Canis lupus ADH5 (S-(hydroxymethyl)glutathione dehydrogenase)

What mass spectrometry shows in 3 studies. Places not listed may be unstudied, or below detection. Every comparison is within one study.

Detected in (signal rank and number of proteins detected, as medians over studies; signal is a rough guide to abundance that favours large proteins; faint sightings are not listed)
- endothelial colony-forming cells | no. 1700 of 7200 (1 study)

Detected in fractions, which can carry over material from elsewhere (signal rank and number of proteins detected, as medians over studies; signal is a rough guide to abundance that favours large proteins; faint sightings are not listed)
- proximal colon, mucus | no. 260 of 3200 (1 study)
- distal colon, mucus | no. 340 of 3600 (1 study)
- cecum, mucus | no. 310 of 2700 (1 study)
- ileum, mucus | no. 740 of 3100 (1 study)
- duodenum, mucus | no. 800 of 3300 (1 study)

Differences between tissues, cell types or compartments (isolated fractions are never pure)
- pooled cerebrospinal fluid from dogs; SEC fraction 3 (EV-enriched) vs intact CSF: 10x higher (n=3)
- pooled cerebrospinal fluid from dogs; SEC fraction 3 vs SEC fraction 5: 25x higher (n=3)
- gastrointestinal mucus from dogs; proximal colon vs jejunum: 13x higher (n=2)